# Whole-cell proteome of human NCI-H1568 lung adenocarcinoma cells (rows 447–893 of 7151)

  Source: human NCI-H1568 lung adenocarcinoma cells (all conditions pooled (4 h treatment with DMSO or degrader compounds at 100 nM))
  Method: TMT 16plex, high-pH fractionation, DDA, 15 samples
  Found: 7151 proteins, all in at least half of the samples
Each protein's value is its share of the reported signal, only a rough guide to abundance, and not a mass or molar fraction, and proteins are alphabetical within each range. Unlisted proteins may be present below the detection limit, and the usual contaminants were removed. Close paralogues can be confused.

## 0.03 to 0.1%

| gene name | protein name |
| --- | --- |
| A0A1W2PNV4 | Actin-related protein 2/3 complex subunit 1A |
| ABCF1 | ATP-binding cassette sub-family F member 1 |
| ACADVL | Very long-chain specific acyl-CoA dehydrogenase, mitochondrial |
| ACIN1 | Apoptotic chromatin condensation inducer 1 |
| ACO1 | Cytoplasmic aconitate hydratase |
| ACO2 | Aconitate hydratase, mitochondrial |
| ACSL3 | Fatty acid CoA ligase Acsl3 |
| ACTR2 | Actin-related protein 2 |
| ADH5 | Alcohol dehydrogenase class-3 |
| ADK | Adenosine kinase |
| AFG3L2 | Mitochondrial inner membrane m-AAA protease component AFG3L2 |
| AGO2 | Protein argonaute-2 |
| AHCTF1 | Protein ELYS |
| AHSA1 | Activator of 90 kDa heat shock protein ATPase homolog 1 |
| AIFM1 | Apoptosis-inducing factor 1, mitochondrial |
| AKAP12 | A-kinase anchor protein 12 |
| ALDH18A1 | Delta-1-pyrroline-5-carboxylate synthase |
| ALDH7A1 | Alpha-aminoadipic semialdehyde dehydrogenase |
| ALPP | Alkaline phosphatase, placental type |
| ANLN | Anillin |
| ANP32B | Acidic leucine-rich nuclear phosphoprotein 32 family member B |
| ANXA3 | Annexin A3 |
| ANXA4 | Annexin A4 |
| AP1G1 | AP-1 complex subunit gamma-1 |
| AP3B1 | AP-3 complex subunit beta-1 |
| APEX1 | DNA repair nuclease/redox regulator APEX1 |
| API5 | Apoptosis inhibitor 5 |
| APMAP | Adipocyte plasma membrane-associated protein |
| AQR | RNA helicase aquarius |
| ARHGDIB | Rho GDP-dissociation inhibitor 2 |
| ARHGEF1 | Rho guanine nucleotide exchange factor 1 |
| ARPC2 | Actin-related protein 2/3 complex subunit 2 |
| ASCC3 | Activating signal cointegrator 1 complex subunit 3 |
| ASNS | Asparagine synthetase [glutamine-hydrolyzing] |
| ATAD2 | ATPase family AAA domain-containing protein 2 |
| ATAD3A | ATPase family AAA domain containing 3A |
| ATL3 | Atlastin-3 |
| ATP11A | Phospholipid-transporting ATPase IH |
| ATP2B1 | Plasma membrane calcium-transporting ATPase 1 |
| ATP6V1A | V-type proton ATPase catalytic subunit A |
| ATRX | Transcriptional regulator ATRX |
| ATXN2L | Ataxin-2-like protein |
| BCLAF1 | Bcl-2-associated transcription factor 1 |
| BIRC6 | Dual E2 ubiquitin-conjugating enzyme/E3 ubiquitin-protein ligase BIRC6 |
| BOD1L1 | Biorientation of chromosomes in cell division protein 1-like 1 |
| BTF3 | Transcription factor BTF3 |
| CACYBP | Calcyclin-binding protein |
| CALB2 | Calretinin |
| CALD1 | Caldesmon |
| CAPRIN1 | Caprin-1 |
| CAPZB | F-actin-capping protein subunit beta |
| CBR1 | Carbonyl reductase [NADPH] 1 |
| CBX3 | Chromobox protein homolog 3 |
| CCAR1 | Cell division cycle and apoptosis regulator protein 1 |
| CCAR2 | Cell cycle and apoptosis regulator protein 2 |
| CCDC47 | PAT complex subunit CCDC47 |
| CDC37 | Hsp90 co-chaperone Cdc37 |
| CDC42BPB | Serine/threonine-protein kinase MRCK beta |
| CDC5L | Cell division cycle 5-like protein |
| CDK1 | Cyclin-dependent kinase 1 |
| CEBPZ | CCAAT/enhancer-binding protein zeta |
| CHORDC1 | Cysteine and histidine-rich domain-containing protein 1 |
| CLIC1 | Chloride intracellular channel protein 1 |
| CNDP2 | Cytosolic non-specific dipeptidase |
| COLGALT1 | Procollagen galactosyltransferase 1 |
| CORO1C | Coronin-1C |
| CPNE3 | Copine-3 |
| CPSF1 | Cleavage and polyadenylation specificity factor subunit 1 |
| CSRP1 | Cysteine and glycine-rich protein 1 |
| CTSD | Cathepsin D |
| CTTN | Src substrate cortactin |
| CUL1 | Cullin-1 |
| CYCS | Cytochrome c |
| CYFIP1 | Cytoplasmic FMR1-interacting protein 1 |
| CYRIB | CYFIP-related Rac1 interactor B |
| DDX19A | ATP-dependent RNA helicase DDX19A |
| DDX23 | Probable ATP-dependent RNA helicase DDX23 |
| DDX42 | ATP-dependent RNA helicase DDX42 |
| DDX6 | Probable ATP-dependent RNA helicase DDX6 |
| DEK | Protein DEK |
| DHX29 | ATP-dependent RNA helicase DHX29 |
| DHX30 | ATP-dependent RNA helicase DHX30 |
| DHX38 | Pre-mRNA-splicing factor ATP-dependent RNA helicase PRP16 |
| DIAPH1 | Protein diaphanous homolog 1 |
| DIP2B | Disco-interacting protein 2 homolog B |
| DIS3 | Exosome complex exonuclease RRP44 |
| DKC1 | H/ACA ribonucleoprotein complex subunit DKC1 |
| DNAJC7 | DnaJ homolog subfamily C member 7 |
| DNMT1 | DNA (cytosine-5)-methyltransferase 1 |
| DOCK7 | Dedicator of cytokinesis protein 7 |
| DPP3 | Dipeptidyl peptidase 3 |
| EDC4 | Enhancer of mRNA-decapping protein 4 |
| EEF1A2 | Elongation factor 1-alpha 2 |
| EEF1B2 | Elongation factor 1-beta |
| EEF1D | Elongation factor 1-delta |
| EIF2A | Eukaryotic translation initiation factor 2A |
| EIF3E | Eukaryotic translation initiation factor 3 subunit E |
| EIF3G | Eukaryotic translation initiation factor 3 subunit G |
| EIF3L | Eukaryotic translation initiation factor 3 subunit L |
| EIF4A3 | Eukaryotic initiation factor 4A-III |
| EIF4B | Eukaryotic translation initiation factor 4B |
| EIF5 | Eukaryotic translation initiation factor 5 |
| ELP1 | Elongator complex protein 1 |
| EPS15 | Epidermal growth factor receptor substrate 15 |
| ERC1 | ELKS/Rab6-interacting/CAST family member 1 |
| ERP29 | Endoplasmic reticulum resident protein 29 |
| ESYT2 | Extended synaptotagmin-2 |
| EVPL | Envoplakin |
| EXOSC10 | Exosome complex component 10 |
| FABP5 | Fatty acid-binding protein 5 |
| FAM120A | Constitutive coactivator of PPAR-gamma-like protein 1 |
| FAM83B | Protein FAM83B |
| FAM83H | Protein FAM83H |
| FANCI | Fanconi anemia group I protein |
| FARSB | Phenylalanine--tRNA ligase beta subunit |
| FNDC3A | Fibronectin type-III domain-containing protein 3A |
| FRYL | Protein furry homolog-like |
| FSCN1 | Fascin |
| FTSJ3 | pre-rRNA 2'-O-ribose RNA methyltransferase FTSJ3 |
| FUS | RNA-binding protein FUS |
| G3BP1 | Ras GTPase-activating protein-binding protein 1 |
| GEMIN5 | Gem-associated protein 5 |
| GLUD1/GLUD2 | Glutamate dehydrogenase 1, mitochondrial |
| GOLGA3 | Golgin subfamily A member 3 |
| GPD2 | Glycerol-3-phosphate dehydrogenase, mitochondrial |
| GSPT1 | Eukaryotic peptide chain release factor GTP-binding subunit ERF3A |
| GTF3C1 | General transcription factor 3C polypeptide 1 |
| GTPBP4 | GTP-binding protein 4 |
| H2AX | Histone H2AX |
| HARS1 | Histidine--tRNA ligase, cytoplasmic |
| HECTD1 | E3 ubiquitin-protein ligase HECTD1 |
| HK2 | Hexokinase-2 |
| HNRNPAB | Heterogeneous nuclear ribonucleoprotein A/B |
| HNRNPDL | Heterogeneous nuclear ribonucleoprotein D-like |
| HNRNPH1 | Heterogeneous nuclear ribonucleoprotein H |
| HSD17B4 | Peroxisomal multifunctional enzyme type 2 |
| HSPA4L | Heat shock 70 kDa protein 4L |
| HSPE1 | 10 kDa heat shock protein, mitochondrial |
| HTATSF1 | 17S U2 SnRNP complex component HTATSF1 |
| HTT | Huntingtin |
| IARS2 | Isoleucine--tRNA ligase, mitochondrial |
| IGF1R | Insulin-like growth factor 1 receptor |
| IGF2BP1 | Insulin-like growth factor 2 mRNA-binding protein 1 |
| IK | Protein Red |
| INF2 | Inverted formin-2 |
| INTS1 | Integrator complex subunit 1 |
| ITGB1 | Integrin beta-1 |
| IVL | Involucrin |
| KLC1 | Kinesin light chain 1 |
| LAP3 | Cytosol aminopeptidase |
| LARP1 | La-related protein 1 |
| LETM1 | Mitochondrial proton/calcium exchanger protein |
| LMAN1 | Protein ERGIC-53 |
| LMAN2 | Vesicular integral-membrane protein VIP36 |
| LRRC40 | Leucine-rich repeat-containing protein 40 |
| LRRFIP1 | Leucine-rich repeat flightless-interacting protein 1 |
| MACROH2A1 | Core histone macro-H2A.1 |
| MAPRE1 | Microtubule-associated protein RP/EB family member 1 |
| MARCKS | Myristoylated alanine-rich C-kinase substrate |
| MARK2 | Serine/threonine-protein kinase MARK2 |
| MCM3 | DNA replication licensing factor MCM3 |
| MIA3 | Transport and Golgi organization protein 1 homolog |
| MOV10 | Helicase MOV-10 |
| MSH2 | DNA mismatch repair protein Msh2 |
| MTAP | S-methyl-5'-thioadenosine phosphorylase |
| MYL12A/MYL12B | Myosin regulatory light chain 12A |
| MYL6 | Myosin light chain 6 |
| MYO1C | Unconventional myosin-Ic |
| MYO1D | Unconventional myosin-Id |
| MYO1E | Unconventional myosin-Ie |
| MYO9B | Unconventional myosin-IXb |
| NAMPT | Nicotinamide phosphoribosyltransferase |
| NAP1L1 | Nucleosome assembly protein 1-like 1 |
| NARS1 | Asparagine--tRNA ligase, cytoplasmic |
| NCAPG | Condensin complex subunit 3 |
| NDRG1 | Protein NDRG1 |
| NDUFS1 | NADH-ubiquinone oxidoreductase 75 kDa subunit, mitochondrial |
| NEMF | Ribosome quality control complex subunit NEMF |
| NKRF | NF-kappa-B-repressing factor |
| NLRP2 | NACHT, LRR and PYD domains-containing protein 2 |
| NOLC1 | Nucleolar and coiled-body phosphoprotein 1 |
| NOP56 | Nucleolar protein 56 |
| NOP58 | Nucleolar protein 58 |
| NRDC | Nardilysin |
| NRK | Nik-related protein kinase |
| NSF | Vesicle-fusing ATPase |
| NUDCD1 | NudC domain-containing protein 1 |
| NUDT5 | ADP-sugar pyrophosphatase |
| NUP107 | Nuclear pore complex protein Nup107 |
| NUP133 | Nuclear pore complex protein Nup133 |
| NUP153 | Nuclear pore complex protein Nup153 |
| NUP160 | Nuclear pore complex protein Nup160 |
| NUP205 | Nuclear pore complex protein Nup205 |
| NUP210 | Nuclear pore membrane glycoprotein 210 |
| NUP214 | Nuclear pore complex protein Nup214 |
| OLA1 | Obg-like ATPase 1 |
| OPA1 | Dynamin-like GTPase OPA1, mitochondrial |
| PABPC4 | Polyadenylate-binding protein 4 |
| PARP4 | Protein mono-ADP-ribosyltransferase PARP4 |
| PCBP2 | Poly(rC)-binding protein 2 |
| PDAP1 | 28 kDa heat- and acid-stable phosphoprotein |
| PDLIM5 | PDZ and LIM domain protein 5 |
| PGM2 | Phosphopentomutase |
| PHB2 | Prohibitin-2 |
| PHGDH | D-3-phosphoglycerate dehydrogenase |
| PKP2 | Plakophilin-2 |
| PLXNB2 | Plexin-B2 |
| PNN | Pinin |
| PNP | Purine nucleoside phosphorylase |
| POLR1A | DNA-directed RNA polymerase I subunit RPA1 |
| POLR2B | DNA-directed RNA polymerase II subunit RPB2 |
| PPP1CB | Serine/threonine-protein phosphatase PP1-beta catalytic subunit |
| PRKCSH | Glucosidase 2 subunit beta |
| PRPF19 | Pre-mRNA-processing factor 19 |
| PRPF40A | Pre-mRNA-processing factor 40 homolog A |
| PRRC2A | Protein PRRC2A |
| PSMA3 | Proteasome subunit alpha type-3 |
| PSMA6 | Proteasome subunit alpha type-6 |
| PSMA7 | Proteasome subunit alpha type-7 |
| PSMC2 | 26S proteasome regulatory subunit 7 |
| PSMC4 | 26S proteasome regulatory subunit 6B |
| PSMD11 | 26S proteasome non-ATPase regulatory subunit 11 |
| PSMD12 | 26S proteasome non-ATPase regulatory subunit 12 |
| PSMD13 | 26S proteasome non-ATPase regulatory subunit 13 |
| PSMD3 | 26S proteasome non-ATPase regulatory subunit 3 |
| PSMD6 | 26S proteasome non-ATPase regulatory subunit 6 |
| PSME1 | Proteasome activator complex subunit 1 |
| PTGES3 | Prostaglandin E synthase 3 |
| PTPN1 | Tyrosine-protein phosphatase non-receptor type 1 |
| PTPN11 | Tyrosine-protein phosphatase non-receptor type 11 |
| PUF60 | Poly(U)-binding-splicing factor PUF60 |
| PXN | Paxillin |
| RAB11B | Ras-related protein Rab-11B |
| RAB1B | Ras-related protein Rab-1B |
| RAB3GAP2 | Rab3 GTPase-activating protein non-catalytic subunit |
| RAB7A | Ras-related protein Rab-7a |
| RAC1/RAC2 | Ras-related C3 botulinum toxin substrate 1 |
| RAD21 | Double-strand-break repair protein rad21 homolog |
| RANBP1 | Ran-specific GTPase-activating protein |
| RANGAP1 | Ran GTPase-activating protein 1 |
| RCC2 | Protein RCC2 |
| RNPEP | Aminopeptidase B |
| RPA1 | Replication protein A 70 kDa DNA-binding subunit |
| RPL10 | Large ribosomal subunit protein uL16 |
| RPL17 | Large ribosomal subunit protein uL22 |
| RPL24 | Large ribosomal subunit protein eL24 |
| RPL26 | Large ribosomal subunit protein uL24 |
| RPL30 | Large ribosomal subunit protein eL30 |
| RPL7 | Large ribosomal subunit protein uL30 |
| RPL7A | Large ribosomal subunit protein eL8 |
| RPL9 | Large ribosomal subunit protein uL6 |
| RPS10 |  |
| RPS13 | Small ribosomal subunit protein uS15 |
| RPS15A | Small ribosomal subunit protein uS8 |
| RPS17 | Small ribosomal subunit protein eS17 |
| RPS24 | Small ribosomal subunit protein eS24 |
| RPS6 | Small ribosomal subunit protein eS6 |
| RPS6KA3 | Ribosomal protein S6 kinase alpha-3 |
| RPS9 | Small ribosomal subunit protein uS4 |
| RRM1 | Ribonucleoside-diphosphate reductase large subunit |
| RRM2 | Ribonucleoside-diphosphate reductase subunit M2 |
| RRP12 | RRP12-like protein |
| SAE1 | SUMO-activating enzyme subunit 1 |
| SART1 | U4/U6.U5 tri-snRNP-associated protein 1 |
| SBDS | Ribosome maturation protein SBDS |
| SCFD1 | Sec1 family domain-containing protein 1 |
| SCP2 | Sterol carrier protein 2 |
| SCRIB | Protein scribble homolog |
| SEC16A | Protein transport protein Sec16A |
| SEC24C | Protein transport protein Sec24C |
| SEC31A | Protein transport protein Sec31A |
| SEPTIN11 | Septin-11 |
| SEPTIN7 | Septin-7 |
| SEPTIN9 | Septin-9 |
| SERPINB1 | Leukocyte elastase inhibitor |
| SERPINB6 | Serpin B6 |
| SF3A1 | Splicing factor 3A subunit 1 |
| SHMT2 | Serine hydroxymethyltransferase, mitochondrial |
| SHTN1 | Shootin-1 |
| SIN3A | Paired amphipathic helix protein Sin3a |
| SLC25A13 | Electrogenic aspartate/glutamate antiporter SLC25A13, mitochondrial |
| SLC25A24 | Mitochondrial adenyl nucleotide antiporter SLC25A24 |
| SLC25A3 | Solute carrier family 25 member 3 |
| SMARCC1 | SWI/SNF complex subunit SMARCC1 |
| SMARCC2 | SWI/SNF complex subunit SMARCC2 |
| SNX1 | Sorting nexin-1 |
| SNX6 | Sorting nexin-6 |
| SON | Protein SON |
| SPAG9 | C-Jun-amino-terminal kinase-interacting protein 4 |
| SPTBN2 | Spectrin beta chain, non-erythrocytic 2 |
| SQOR | Sulfide:quinone oxidoreductase, mitochondrial |
| SRP54 | Signal recognition particle subunit SRP54 |
| SRPRA | Signal recognition particle receptor subunit alpha |
| SRRM2 | Serine/arginine repetitive matrix protein 2 |
| ST13/ST13P5/ST13P4 | Hsc70-interacting protein |
| STAG2 | Cohesin subunit SA-2 |
| STAT3 | Signal transducer and activator of transcription 3 |
| STAU1 | Double-stranded RNA-binding protein Staufen homolog 1 |
| STRAP | Serine-threonine kinase receptor-associated protein |
| SUB1 | Activated RNA polymerase II transcriptional coactivator p15 |
| SUPT6H | Transcription elongation factor SPT6 |
| SWAP70 | Switch-associated protein 70 |
| SYMPK | Symplekin |
| TCERG1 | Transcription elongation regulator 1 |
| THOC2 | THO complex subunit 2 |
| THOP1 | Thimet oligopeptidase |
| TJP2 | Tight junction protein 2 |
| TMED2 | Transmembrane emp24 domain-containing protein 2 |
| TMF1 | TATA element modulatory factor |
| TMOD3 | Tropomodulin-3 |
| TP53BP1 | TP53-binding protein 1 |
| TPM4 | Tropomyosin 4 |
| TPP2 | Tripeptidyl-peptidase 2 |
| TRAP1 | Heat shock protein 75 kDa, mitochondrial |
| TRIM25 | E3 ubiquitin/ISG15 ligase TRIM25 |
| TRIO | Triple functional domain protein |
| TRIP12 | E3 ubiquitin-protein ligase TRIP12 |
| TRRAP | Transformation/transcription domain-associated protein |
| TUBA1B | Tubulin alpha-1B chain |
| TUBB | Tubulin beta chain |
| TUBB3 | Tubulin beta-3 chain |
| TUFM | Elongation factor Tu, mitochondrial |
| TXN | Thioredoxin |
| TXNDC5 | Thioredoxin domain-containing protein 5 |
| U2SURP | U2 snRNP-associated SURP motif-containing protein |
| UBAP2L | Ubiquitin-associated protein 2-like |
| UBTF | Nucleolar transcription factor 1 |
| UFL1 | E3 UFM1-protein ligase 1 |
| UGDH | UDP-glucose 6-dehydrogenase |
| UGP2 | UTP--glucose-1-phosphate uridylyltransferase |
| UMPS | Uridine 5'-monophosphate synthase |
| UPP1 | Uridine phosphorylase 1 |
| UQCRC2 | Cytochrome b-c1 complex subunit 2, mitochondrial |
| USP15 | Ubiquitin carboxyl-terminal hydrolase 15 |
| USP47 | Ubiquitin carboxyl-terminal hydrolase 47 |
| USP5 | Ubiquitin carboxyl-terminal hydrolase 5 |
| UTP14A | U3 small nucleolar RNA-associated protein 14 homolog A |
| UTRN | Utrophin |
| VAPA | Vesicle-associated membrane protein-associated protein A |
| VAV2 | Guanine nucleotide exchange factor VAV2 |
| VBP1 | Prefoldin subunit 3 |
| VDAC3 | Non-selective voltage-gated ion channel VDAC3 |
| VPS13C | Intermembrane lipid transfer protein VPS13C |
| VPS35 | Vacuolar protein sorting-associated protein 35 |
| WARS1 | Tryptophan--tRNA ligase, cytoplasmic |
| WDR3 | WD repeat-containing protein 3 |
| XPO7 | Exportin-7 |
| XRN2 | 5'-3' exoribonuclease 2 |
| YLPM1 | YLP motif-containing protein 1 |
| YWHAH | 14-3-3 protein eta |
| YWHAQ | 14-3-3 protein theta |
| ZC3H15 | Zinc finger CCCH domain-containing protein 15 |
| ZC3HAV1 | Zinc finger CCCH-type antiviral protein 1 |
| ZFR | Zinc finger RNA-binding protein |
| ZNF185 | Zinc finger protein 185 |

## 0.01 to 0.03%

| gene | protein name |
| --- | --- |
| ACAT1 | Acetyl-CoA acetyltransferase, mitochondrial |
| AFG2A | ATPase family gene 2 protein homolog A |
| AIMP1 | Aminoacyl tRNA synthase complex-interacting multifunctional protein 1 |
| ALDH1A3 | Retinaldehyde dehydrogenase 3 |
| ALDH9A1 | 4-trimethylaminobutyraldehyde dehydrogenase |
| APEH | Acylamino-acid-releasing enzyme |
| BRIX1 | Ribosome biogenesis protein BRX1 homolog |
| CAB39 | Calcium-binding protein 39 |
| CAPNS1 | Calpain small subunit 1 |
| CARS1 | Cysteine--tRNA ligase, cytoplasmic |
| CEMIP2 | Cell surface hyaluronidase CEMIP2 |
| CHAMP1 | Chromosome alignment-maintaining phosphoprotein 1 |
| CHD1L | Chromodomain-helicase-DNA-binding protein 1-like |
| CLASP2 | CLIP-associating protein 1 |
| CLPX | ATP-dependent clpX-like chaperone, mitochondrial |
| COL12A1 | Collagen alpha-1(XII) chain |
| CTNNBL1 | Beta-catenin-like protein 1 |
| CTR9 | RNA polymerase-associated protein CTR9 homolog |
| CUL4B | Cullin-4B |
| DNAJA1 | DnaJ homolog subfamily A member 1 |
| DYNC1LI1 | Cytoplasmic dynein 1 light intermediate chain 1 |
| EIF3D | Eukaryotic translation initiation factor 3 subunit D |
| EIF3H | Eukaryotic translation initiation factor 3 subunit H |
| EIF3I | Eukaryotic translation initiation factor 3 subunit I |
| EIF4A2 | Eukaryotic initiation factor 4A-II |
| EML4 | Echinoderm microtubule-associated protein-like 4 |
| ESYT1 | Extended synaptotagmin-1 |
| ETF1 | Eukaryotic peptide chain release factor subunit 1 |
| FH | Fumarate hydratase, mitochondrial |
| FXR1 | RNA-binding protein FXR1 |
| FYCO1 | FYVE and coiled-coil domain-containing protein 1 |
| GAPVD1 | GTPase-activating protein and VPS9 domain-containing protein 1 |
| GBF1 | Golgi-specific brefeldin A-resistance guanine nucleotide exchange factor 1 |
| H2AC14/H2AC12/H2AC18/… | Histone H2A type 1-J |
| HADHB | Trifunctional enzyme subunit beta, mitochondrial |
| HBS1L | HBS1-like protein |
| HIP1R | Huntingtin-interacting protein 1-related protein |
| HMGB2 | High mobility group protein B2 |
| HOOK1 | Protein Hook homolog 1 |
| KIF23 | Kinesin-like protein KIF23 |
| LASP1 | LIM and SH3 domain protein 1 |
| LGALS3 | Galectin-3 |
| LIMCH1 | LIM and calponin homology domains-containing protein 1 |
| LONP1 | Lon protease homolog, mitochondrial |
| LRRC59 | Leucine-rich repeat-containing protein 59 |
| MAT2A | S-adenosylmethionine synthase isoform type-2 |
| MCTS1 | Malignant T-cell-amplified sequence 1 |
| MTDH | Protein LYRIC |
| NIPBL | Nipped-B-like protein |
| NOP2 | 28S rRNA (cytosine(4447)-C(5))-methyltransferase |
| NUP155 | Nuclear pore complex protein Nup155 |
| P4HA1 | Prolyl 4-hydroxylase subunit alpha-1 |
| PALLD | Palladin |
| PCBP1 | Poly(rC)-binding protein 1 |
| PGD | 6-phosphogluconate dehydrogenase, decarboxylating |
| PHB1 | Prohibitin 1 |
| PPP1R13L | RelA-associated inhibitor |
| PPP5C | Serine/threonine-protein phosphatase 5 |
| PRDX2 | Peroxiredoxin-2 |
| PRPF3 | U4/U6 small nuclear ribonucleoprotein Prp3 |
| PSIP1 | PC4 and SFRS1-interacting protein |
| PSMA1 | Proteasome subunit alpha type-1 |
| PSMA5 | Proteasome subunit alpha type-5 |
| PSMD4 | 26S proteasome non-ATPase regulatory subunit 4 |
| PSPC1 | Paraspeckle component 1 |
| PUM3 | Pumilio homolog 3 |
| RBBP7 | Histone-binding protein RBBP7 |
| RBM14 | RNA-binding protein 14 |
| RBM19 | Probable RNA-binding protein 19 |
| RBM25 | RNA-binding protein 25 |
| RBM28 | RNA-binding protein 28 |
| RPL11 | Large ribosomal subunit protein uL5 |
| RPL8 | Large ribosomal subunit protein uL2 |
| RPLP2 | Large ribosomal subunit protein P2 |
| RSL1D1 | Ribosomal L1 domain-containing protein 1 |
| S100A13 | Protein S100-A13 |
| SDHA | Succinate dehydrogenase [ubiquinone] flavoprotein subunit, mitochondrial |
| SEC23B | Protein transport protein Sec23B |
| SEPTIN2 | Septin-2 |
| SKP1 | S-phase kinase-associated protein 1 |
| SNX2 | Sorting nexin-2 |
| SOD1 | Superoxide dismutase [Cu-Zn] |
| TAX1BP1 | Tax1-binding protein 1 |
| TBCA | Tubulin-specific chaperone A |
| THBS1 | Thrombospondin-1 |
| TMEM214 | Transmembrane protein 214 |
| TNPO1 | Transportin-1 |
| TWF1 | Twinfilin-1 |
| UBQLN1 | Ubiquilin-1 |
| VPS33B | Vacuolar protein sorting-associated protein 33B |
| XPOT | Exportin-T |
| ZW10 | Centromere/kinetochore protein zw10 homolog |